**MG 19:0**

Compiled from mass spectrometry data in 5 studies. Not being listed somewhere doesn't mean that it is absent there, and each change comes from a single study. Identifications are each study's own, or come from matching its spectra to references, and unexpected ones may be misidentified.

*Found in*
  sciatic nerve (Mus musculus) [1 study]
  epididymal adipose tissue (Mus musculus) [1 study]
  cerebral cortex (Mus musculus) [1 study]
  feces (Mus musculus) [1 study]
  cultured cells (Staphylococcus aureus) [1 study]